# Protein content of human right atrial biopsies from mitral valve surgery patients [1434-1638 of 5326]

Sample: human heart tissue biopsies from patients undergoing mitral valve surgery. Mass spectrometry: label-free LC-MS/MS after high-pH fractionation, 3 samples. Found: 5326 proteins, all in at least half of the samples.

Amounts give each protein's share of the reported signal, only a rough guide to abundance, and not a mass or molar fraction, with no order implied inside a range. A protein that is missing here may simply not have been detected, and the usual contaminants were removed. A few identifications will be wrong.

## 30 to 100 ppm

- ABCB7
- ABCE1
- ACSS3
- ACY1
- ADK
- AEBP1
- AGRN
- AKR1C2
- ALDH1L1
- APOC2
- APPL1
- ARPC5
- ASMTL
- ATP5MF
- ATPAF1
- BCL2L13
- BCS1L
- BLVRA
- BPGM
- BRIP1
- BRIX1
- BTF3
- BZW2
- C1S
- CAPZA1
- CD81
- CDC5L
- CHDH
- CHMP4B
- CHP1
- CISD3
- CMA1
- CMC4
- COL12A1
- COL4A1
- COPS6
- CORO1B
- CROCC
- CRYL1
- CSE1L
- CSNK2A1
- CUL4A
- CYB5A
- DDX19A
- DNAJA4
- DYNC1LI2
- DYNLRB1
- ECHDC2
- ECM1
- EFTUD2
- EIF3B
- EIF3C/EIF3CL
- EIF3G
- EIF3I
- EIF4A1
- EIF4G2
- ENAH
- EPN1
- ETHE1
- FILIP1
- FLOT1
- FMOD
- FN3K
- FXN
- FXR1
- G3BP2
- GAA
- GALM
- GCSH
- GET3
- GMFB
- GNG5
- GPS1
- GSTT2B
- H1-10
- HDGF
- HDHD3
- HGS
- HMOX2
- HNRNPH3
- HNRNPUL1
- HPR
- HSPH1
- IARS1
- ITGA1
- ITGB1BP2
- KLC1
- KLHL41
- KLKB1
- KYAT3
- LAMA5
- LANCL1
- LARS1
- LIMCH1
- LRRC59
- LTBP1
- LTBP4
- LTF
- LYPLA2
- MAP2K2
- MAP7D1
- MAPK14
- MARCKS
- MAT2B
- MBNL1
- MGLL
- MICOS10
- MIPEP
- MRPL15
- MRPS18B
- MRPS27
- MRPS35
- MSI2
- MSRB3
- MYH13
- MYL12A/MYL12B
- MYL5
- NAE1
- NDUFAF2
- NDUFAF4
- NHERF2
- NIBAN2
- NLRX1
- NOL3
- NOMO2/NOMO3
- NT5C3A
- OBSL1
- OPA3
- PABPC1/PABPC3
- PARP1
- PCYT2
- PDAP1
- PFDN1
- PFKFB2
- PGRMC1
- PLGRKT
- PPIL1
- PPP1R13L
- PPP1R1A
- PRKAG2
- PRKG1
- PRMT1
- PRMT5
- PROX1
- PRPF19
- PRXL2A
- PUDP
- PXN
- RAB1B
- RAD23A
- RALA
- RALY
- RANBP1
- RBP1
- RPL11
- RPL36
- RPL9
- RPS10-NUDT3
- RPS23
- RPS28
- RTCA
- SACM1L
- SARNP
- SCFD1
- SCRN1
- SEPTIN10
- SGTA
- SH3KBP1
- SLC25A13
- SLK
- SNX1
- SPON1
- SRP14
- SRP9
- SRSF1
- STAT3
- STMN2
- STXBP3
- SUMO2
- SYNPO2
- TARS1
- TATDN1
- TBCB
- TFG
- TGFB1I1
- THAP4
- TIMM10
- TIMM50
- TIMMDC1
- TKFC
- TMED7
- TMEM126A
- TMEM263
- TRIM25
- TRIM54
- UACA
- UBA3
- UBXN1
- UCHL3
- UFL1
- USP7
- VARS1
- VPS13C
- VPS29
- WFS1